Gallus gallus DOHH, Deoxyhypusine hydroxylase

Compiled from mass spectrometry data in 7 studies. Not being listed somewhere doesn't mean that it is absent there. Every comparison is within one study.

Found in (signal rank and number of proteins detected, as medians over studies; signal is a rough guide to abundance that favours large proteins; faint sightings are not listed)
- embryonic fibroblasts; #1100 of 2300 (1 study)
- DT40 cells; #2000 of 5100 (2 studies)
- DF-1 cells (Gallus gallus with Infectious bursal disease virus); #1600 of 2900 (1 study)
- DF-1 cells; #1700 of 2800 (1 study)
- liver; #2600 of 5300 (1 study)
- midbrain; #2800 of 5800 (1 study)
- brain; #3400 of 6300 (1 study)

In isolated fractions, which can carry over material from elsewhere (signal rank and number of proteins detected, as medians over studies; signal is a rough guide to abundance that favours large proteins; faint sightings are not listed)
- DT40 cells, chromatin; #870 of 4200 (1 study)